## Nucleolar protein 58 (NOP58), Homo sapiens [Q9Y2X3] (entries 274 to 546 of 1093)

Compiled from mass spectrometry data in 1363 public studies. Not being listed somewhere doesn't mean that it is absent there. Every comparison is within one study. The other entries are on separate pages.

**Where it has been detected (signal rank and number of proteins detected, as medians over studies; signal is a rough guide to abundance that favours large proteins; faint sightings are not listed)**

ACH-3P cells [#460 of 2600 (1 study)]
MKL-1 cells (Homo sapiens with Merkel cell polyomavirus) [#570 of 3900 (1 study)]
GAMG cells [#760 of 7000 (2 studies, 680 to 830)]
endothelial cells [#470 of 2700 (2 studies, 400 to 540)]
cholangiocytes [#790 of 7500 (1 study)]
SW48 cells [#530 of 3400 (1 study)]
Expi293F cells [#530 of 3400 (1 study)]
osteosarcoma cells [#770 of 7100 (1 study)]
PL-21 cells [#700 of 5700 (1 study)]
OVCAR-3 cells [#790 of 7300 (3 studies, 740 to 1100)]
HFFF-TERT fibroblasts (Homo sapiens with human cytomegalovirus) [#700 of 5800 (1 study)]
RD cells [#810 of 7700 (2 studies, 710 to 910)]
T cells [#580 of 4000 (7 studies, 300 to 1900)]
HFFF-TERT fibroblasts [#760 of 6900 (2 studies, 730 to 800)]
dentate gyrus [#640 of 4900 (1 study)]
SGBS preadipocytes [#470 of 2600 (1 study)]
CD4+ CAR-T cells [#660 of 5100 (1 study)]
K562 cells [#710 of 5900 (24 studies, middle half 510 to 960)]
CHLA-266 cells [#480 of 2700 (1 study)]
glioma stem cells [#780 of 7000 (3 studies, 720 to 830)]
HPNE cells [#650 of 4900 (1 study)]
intestinal epithelial cell monolayers [#690 of 5500 (1 study)]
iPSC-derived endothelial cells [#760 of 6700 (1 study)]
HepG2 cells [#710 of 5800 (21 studies, middle half 410 to 900)]
SNU-423 cells [#760 of 6600 (1 study)]
OCI cells [#500 of 2900 (1 study)]
Jurkat cells [#700 of 5600 (19 studies, middle half 430 to 930)]
peripheral blood mononuclear cells [#720 of 5900 (5 studies, 320 to 930)]
HFFF-TERT fibroblasts (Homo sapiens with Vaccinia virus) [#790 of 6900 (2 studies, 720 to 870)]
NCI-H1650 cells [#550 of 3300 (1 study)]
SUP-T1 cells [#500 of 2700 (2 studies, 390 to 600)]
HUVEC [#760 of 6300 (6 studies, 460 to 1100)]
A2780 cells [#820 of 7300 (3 studies, 580 to 950)]
kidney endothelial cells [#880 of 8500 (1 study)]
2102Ep cells [#540 of 3200 (1 study)]
WPMY-1 cells [#530 of 3100 (1 study)]
A549-ACE2 cells [#720 of 5700 (3 studies, 550 to 1000)]
astrocytes (Homo sapiens with Human immunodeficiency virus 1 with Severe acute respiratory syndrome coronavirus 2) [#720 of 5600 (1 study)]
OVCAR-8 cells [#750 of 6000 (3 studies, 680 to 1000)]
SEM cells [#870 of 8100 (1 study)]
prostate cancer organoids [#810 of 7100 (1 study)]
kidney tubular epithelial cells [#940 of 9200 (1 study)]
MM6 cells [#750 of 5900 (1 study)]
exocrine pancreas [#750 of 5800 (2 studies, 360 to 1100)]
intestine [#500 of 2600 (1 study)]
colorectal cancer organoids [#770 of 6200 (3 studies, 450 to 1400)]
ventricular zone [#500 of 2600 (1 study)]
HFF-1 cells (Homo sapiens with Human betaherpesvirus 5) [#700 of 5100 (1 study)]
iPSC-derived myoblasts [#750 of 5700 (1 study)]
SK-MEL-147 cells [#880 of 8000 (1 study)]
NT2-D1 cells [#690 of 4800 (1 study)]
HaCaT cells (Homo sapiens with Human alphaherpesvirus 1) [#750 of 5800 (1 study)]
lung endothelial cells [#920 of 8500 (1 study)]
Huh1 cells [#760 of 5900 (2 studies, 700 to 820)]
retinal pigment epithelium [#840 of 7100 (1 study)]
CuFi-5 cells [#610 of 3700 (1 study)]
brain endothelial cells [#930 of 8500 (1 study)]
OKF6/TERT1 cells [#650 of 4100 (1 study)]
IGROV1 cells [#730 of 5200 (1 study)]
breast cell lines [#490 of 2300 (1 study)]
mammary xenograft tumor (Homo sapiens with Mus musculus) [#910 of 8100 (1 study)]
giant cell tumor of bone cells [#850 of 7000 (1 study)]
SQ20B cells [#580 of 3200 (1 study)]
ovarian carcinoma [#680 of 4400 (1 study)]
HT-29 cells [#860 of 7100 (6 studies, 490 to 920)]
cardiac endothelial cells [#940 of 8400 (1 study)]
SK-MEL-239 cells [#700 of 4700 (1 study)]
VCaP cells [#810 of 6300 (2 studies, 220 to 1400)]
Huh7 xenograft tumor (Homo sapiens with Mus musculus) [#680 of 4400 (1 study)]
A431/CCKBR cells [#610 of 3500 (1 study)]
PNT1A cells [#750 of 5300 (1 study)]
pancreatic stellate cells [#670 of 4200 (1 study)]
bronchoalveolar lavage fluid [#700 of 4600 (1 study)]
LUHMES cells [#710 of 4700 (2 studies, 510 to 910)]
MDA-MB-231-LM2 cells [#770 of 5600 (1 study)]
astrocytes (Homo sapiens with Severe acute respiratory syndrome coronavirus 2) [#780 of 5600 (1 study)]
neural stem cells [#950 of 8400 (2 studies, 580 to 1300)]
colon organoids [#720 of 4800 (2 studies, 710 to 740)]
MV4-11 cells [#830 of 6300 (6 studies, 280 to 1500)]
MDA-MB-468 cells [#780 of 5600 (5 studies, 560 to 810)]
cerebral organoids [#770 of 5400 (9 studies, middle half 650 to 1100)]
OE33 cells [#710 of 4600 (2 studies, 380 to 1000)]
AGS cells [#770 of 5300 (3 studies, 650 to 1000)]
PC-3 cells [#810 of 5800 (10 studies, middle half 720 to 1200)]
imBMEP-A cells [#630 of 3500 (1 study)]
dermal microvascular endothelial cells [#870 of 6700 (2 studies, 800 to 930)]
lung adenocarcinoma cells [#900 of 7100 (2 studies, 180 to 1600)]
A549-hACE2 cells (Homo sapiens with Severe acute respiratory syndrome coronavirus 2) [#870 of 6700 (1 study)]
H1975 cells [#580 of 3000 (1 study)]
endothelial colony forming cells [#970 of 8300 (1 study)]
epidermal keratinocytes [#620 of 3400 (2 studies, 500 to 740)]
meibomian gland carcinoma cells [#660 of 3800 (1 study)]
JSQ-3 cells [#610 of 3300 (1 study)]
UM-UC-3 cells [#690 of 4100 (2 studies, 630 to 750)]
WM-266-4 cells [#540 of 2500 (1 study)]
cortical organoids [#760 of 4900 (4 studies, 540 to 1100)]
WM239A cells [#920 of 7200 (1 study)]
MCF7 cells [#710 of 4200 (35 studies, middle half 530 to 1100)]
Ewing sarcoma cells [#930 of 7300 (1 study)]
blastocyst [#830 of 5800 (1 study)]
A549 cells (Homo sapiens with Influenza B virus) [#800 of 5300 (1 study)]
AsPC-1 cells [#690 of 4000 (3 studies, 580 to 930)]
ES-2 cells [#760 of 4800 (1 study)]
THP-1 cells [#730 of 4400 (20 studies, middle half 480 to 940)]
OVSAHO cells [#770 of 5000 (1 study)]
valve interstitial cells [#960 of 7600 (1 study)]
SK-N-SH cells [#640 of 3300 (1 study)]
pluripotent stem cell-derived neurons [#700 of 4100 (1 study)]
synovial membrane [#920 of 7000 (1 study)]
MDA-MB-231 cells [#740 of 4500 (37 studies, middle half 560 to 1200)]
A549-hACE2 cells [#910 of 6700 (1 study)]
NIH:OVCAR-3 cells [#780 of 4900 (1 study)]
HPAF-II cells [#690 of 3800 (2 studies, 560 to 820)]
SK-HEP-1 cells [#680 of 3600 (1 study)]
HLE-B3 cells [#760 of 4600 (1 study)]
N/TERT keratinocytes [#770 of 4700 (1 study)]
trophectoderm stem cells [#620 of 3000 (1 study)]
ARPE-19 cells [#910 of 6600 (2 studies, 490 to 1300)]
iPSC-derived podocytes [#660 of 3400 (1 study)]
HSB-2 cells [#650 of 3300 (1 study)]
HEK293 Flp-In cells [#1000 of 8400 (1 study)]
pericytes [#910 of 6500 (1 study)]
SK-BR-3 cells [#850 of 5600 (3 studies, 820 to 1400)]
blood outgrowth endothelial cells [#1000 of 8300 (1 study)]
SiHa cells (Homo sapiens with Human papillomavirus type 16) [#720 of 3900 (1 study)]
iPSC-derived cardiomyocytes [#780 of 4600 (8 studies, middle half 450 to 960)]
jejunal enteroids [#940 of 6700 (1 study)]
renal proximal tubular epithelial cells [#990 of 7500 (1 study)]
podocytes [#620 of 2900 (1 study)]
aortic smooth muscle cells [#830 of 5300 (1 study)]
iPSC-derived dopaminergic neurons [#1100 of 8800 (1 study)]
RD cells (Homo sapiens with Enterovirus A71) [#590 of 2600 (1 study)]
liver endothelial cells [#1100 of 8400 (1 study)]
DKFZ-BT40 cells [#870 of 5600 (1 study)]
transplanted colon organoids [#800 of 4700 (1 study)]
NT2 cells [#910 of 6100 (2 studies, 840 to 980)]
EBC-1 cells [#980 of 7100 (1 study)]
renal proximal tubular epithelial cells (Homo sapiens with BK polyomavirus) [#1000 of 7500 (1 study)]
hTERT RPE-1 cells [#990 of 7100 (3 studies, 950 to 1300)]
MRC-5 cells (Homo sapiens with Simian adenovirus Y25 with Severe acute respiratory syndrome coronavirus 2) [#900 of 5900 (1 study)]
breast tumor [#750 of 4100 (7 studies, 160 to 2800)]
iPSC-derived microglia [#960 of 6700 (2 studies, 930 to 1000)]
pancreatic neuroendocrine neoplasm [#980 of 7000 (1 study)]
BLM cells [#1000 of 7700 (1 study)]
MCF7-TR cells [#420 of 1300 (1 study)]
metastatic pancreatic ductal adenocarcinoma tumor [#990 of 7000 (1 study)]
SCaBER cells [#870 of 5400 (1 study)]
brainstem organoids [#650 of 3000 (1 study)]
HCC38 cells [#370 of 960 (1 study)]
bone marrow leukemic blasts [#560 of 2200 (1 study)]
ECRF24 cells [#690 of 3300 (1 study)]
NCH82 cells [#610 of 2600 (1 study)]
HD-MB03 cells [#790 of 4300 (2 studies, 350 to 1200)]
NB1 cells [#1100 of 8300 (2 studies, 910 to 1300)]
midbrain organoids [#960 of 6300 (1 study)]
BJ-5ta cells [#970 of 6400 (1 study)]
HaCaT cells [#610 of 2500 (9 studies, middle half 520 to 960)]
A549 cells (Homo sapiens with Severe acute respiratory syndrome coronavirus 2) [#780 of 4100 (4 studies, 530 to 1000)]
diffuse intrinsic pontine glioma cells [#620 of 2600 (1 study)]
Huh7 cells (Homo sapiens with SARS coronavirus) [#980 of 6500 (1 study)]
trophoblast stem cells [#890 of 5200 (2 studies, 630 to 1100)]
THP-1 macrophages (Homo sapiens with Vaccinia virus) [#1000 of 7200 (1 study)]
lung tumor [#850 of 4700 (5 studies, 700 to 2000)]
A-498 cells [#900 of 5300 (2 studies, 810 to 1000)]
KM12SM cells [#1000 of 6700 (1 study)]
neuroblastoma cells [#640 of 2700 (2 studies, 620 to 660)]
pancreatic tumor epithelium [#700 of 3200 (1 study)]
ALL-SIL cells [#710 of 3300 (1 study)]
786-O cells [#460 of 1400 (2 studies, 190 to 720)]
SW1463 cells [#1200 of 8600 (1 study)]
HBLAK cells [#610 of 2400 (1 study)]
skin-derived mast cells [#800 of 4100 (1 study)]
HFFF-TERT fibroblasts (Homo sapiens with Human betaherpesvirus 5) [#1000 of 7000 (2 studies, 970 to 1100)]
ACHN cells [#730 of 3400 (1 study)]
SK-N-SH cells (Homo sapiens with West Nile virus) [#710 of 3200 (1 study)]
ChiPS4 cells [#780 of 3900 (1 study)]
HGEK-16 gingival keratinocytes (Homo sapiens with Aggregatibacter aphrophilus) [#730 of 3300 (1 study)]
NCI-H1975 cells [#930 of 5500 (2 studies, 720 to 1200)]
MRC-5 cells [#870 of 4700 (2 studies, 650 to 1100)]
synovial fibroblasts [#980 of 6000 (1 study)]
SK-N-SH cells (Homo sapiens with Japanese encephalitis virus) [#720 of 3200 (1 study)]
HCCLM3 cells [#970 of 5800 (1 study)]
LNCaP AI cells [#1000 of 6700 (1 study)]
HEL cells [#940 of 5500 (1 study)]
cortical neurons [#600 of 2200 (1 study)]
LOUCY cells [#780 of 3600 (1 study)]
Caki-2 cells [#740 of 3300 (1 study)]
HepaRG cells [#610 of 2200 (1 study)]
U251 cells [#950 of 5400 (3 studies, 920 to 2200)]
NCM460 cells [#480 of 1300 (1 study)]
UPMD2 cells [#730 of 3200 (1 study)]
HFFF2 cells (Homo sapiens with Human betaherpesvirus 5) [#1100 of 6800 (1 study)]
SW1710 cells [#660 of 2500 (1 study)]
143B cells [#880 of 4500 (1 study)]
MCF10A cells [#760 of 3400 (11 studies, middle half 610 to 940)]
CD8+ T cell clones [#700 of 2800 (1 study)]
foreskin fibroblasts [#940 of 5100 (2 studies, 890 to 980)]
HFE cells [#540 of 1700 (1 study)]
SK-OV-3 cells [#880 of 4400 (4 studies, 640 to 1200)]
HGEK-16 gingival keratinocytes [#740 of 3100 (1 study)]
LN-18 cells [#640 of 2300 (1 study)]
NCI-H838 cells [#750 of 3100 (1 study)]
HSMM-C3 cells [#860 of 4100 (1 study)]
paraganglioma [#790 of 3500 (1 study)]
breast lobules [#400 of 900 (1 study)]
liver spheroids [#1000 of 5900 (1 study)]
articular chondrocytes [#1200 of 7200 (1 study)]
3D bone model [#790 of 3300 (1 study)]
OMM2.5 cells [#790 of 3400 (1 study)]
coronary artery endothelial cells [#850 of 3900 (4 studies, 760 to 2700)]
H9 embryonic stem cells [#920 of 4600 (1 study)]
cardiac microtissue [#790 of 3300 (1 study)]
Hs 578T cells [#1000 of 5600 (2 studies, 300 to 1800)]
adrenal gland [#1100 of 6300 (3 studies, 560 to 2300)]
HGEK-16 gingival keratinocytes (Homo sapiens with Aggregatibacter actinomycetemcomitans) [#800 of 3300 (1 study)]
A549-ACE2 cells (Homo sapiens with Severe acute respiratory syndrome-related coronavirus) [#1100 of 5700 (1 study)]
SK-N-SH cells (Homo sapiens with Severe acute respiratory syndrome coronavirus 2) [#950 of 4600 (1 study)]
LGG275 astrocytoma cells [#1000 of 5300 (1 study)]
KURAMOCHI cells [#1000 of 5100 (1 study)]
colorectal adenoma [#1000 of 5200 (2 studies, 690 to 1300)]
iPSC-derived cortical neurons [#1000 of 5500 (2 studies, 850 to 1200)]
HK-2 cells [#960 of 4600 (2 studies, 890 to 1000)]
pericytes (Homo sapiens with Severe acute respiratory syndrome coronavirus 2) [#1100 of 6500 (1 study)]
umbilical vein endothelial cells [#910 of 4100 (6 studies, 510 to 1300)]
iPSC-derived macrophages [#960 of 4500 (4 studies, 350 to 1900)]
BEAS-2B cells [#720 of 2500 (3 studies, 510 to 970)]
pericytes (Homo sapiens with Human immunodeficiency virus 1 with Severe acute respiratory syndrome coronavirus 2) [#1200 of 6500 (1 study)]
DU145 cells [#1100 of 6200 (2 studies, 1100 to 1200)]
HGEK-16 gingival keratinocytes (Homo sapiens with Aggregatibacter aphrophilus with Aggregatibacter actinomycetemcomitans) [#830 of 3300 (1 study)]
KARPAS-45 cells [#840 of 3400 (1 study)]
hematopoietic stem cells [#860 of 3500 (1 study)]
neuroepithelial stem cells [#830 of 3200 (1 study)]
dermal fibroblasts [#1100 of 5800 (7 studies, 500 to 1700)]
limbal epithelial stem cells [#940 of 4100 (1 study)]
HEK293T cells (Homo sapiens with Human immunodeficiency virus 2) [#420 of 810 (1 study)]
kidney organoids [#920 of 3800 (2 studies, 440 to 1400)]
Purkinje cells [#870 of 3400 (1 study)]
bronchial epithelial cells [#1000 of 4600 (2 studies, 630 to 1400)]
THP-1 macrophages [#1000 of 4900 (7 studies, 810 to 1100)]
UMRC-2 cells [#740 of 2400 (1 study)]
T47D cells [#1000 of 4800 (7 studies, 730 to 2000)]
granulosa cells [#950 of 4000 (4 studies, 770 to 1600)]
cardiac organoids [#1100 of 5200 (2 studies, 720 to 1500)]
DAOY cells [#1200 of 5900 (2 studies, 770 to 1500)]
skin organoid epidermis [#1300 of 7100 (1 study)]
skull bone marrow [#1000 of 4300 (1 study)]
MOLT-4 cells [#1100 of 5600 (2 studies, 430 to 1900)]
RPTEC/TERT1 cells [#880 of 3300 (2 studies, 840 to 930)]
KM12C cells [#1300 of 6800 (1 study)]
differentiated neurons [#870 of 3200 (1 study)]
monocytes (Homo sapiens with Zika virus) [#820 of 2800 (1 study)]
RPE1 cells [#860 of 3000 (5 studies, 430 to 990)]
KM12L4a cells [#1200 of 5600 (1 study)]
gingival fibroblasts (Homo sapiens with Human alphaherpesvirus 1) [#1100 of 5200 (1 study)]
UPMM3 cells [#890 of 3200 (1 study)]
jejunal mucosa [#1300 of 6400 (1 study)]
NCI-H23 cells [#1200 of 5400 (2 studies, 690 to 1600)]
HK-2 cells (Homo sapiens with Severe acute respiratory syndrome coronavirus 2) [#1000 of 4300 (1 study)]
dermis [#790 of 2500 (2 studies, 660 to 930)]
CaOV3 cells [#1100 of 5000 (1 study)]
SUIT-2 cells [#760 of 2300 (2 studies, 730 to 800)]
iPSC-derived cardioids [#1100 of 4600 (1 study)]
OV81.2 cells [#1400 of 7200 (1 study)]
bone marrow mesenchymal stromal cells [#1100 of 4800 (2 studies, 830 to 1400)]
cancer-associated fibroblasts [#1300 of 6700 (2 studies, 1100 to 1500)]
HPDE cells [#810 of 2500 (1 study)]
Caki-1 cells [#850 of 2800 (2 studies, 680 to 1000)]
MNT-1 cells [#1200 of 5800 (2 studies, 640 to 1800)]
internal thoracic artery endothelial cells [#880 of 3000 (1 study)]
HCT-15 cells [#1200 of 5400 (1 study)]
iPSC-derived astrocytes (Homo sapiens with JC polyomavirus) [#1400 of 7600 (1 study)]
triple-negative breast cancer cells [#770 of 2300 (1 study)]
OECM-1 cells [#1300 of 6700 (1 study)]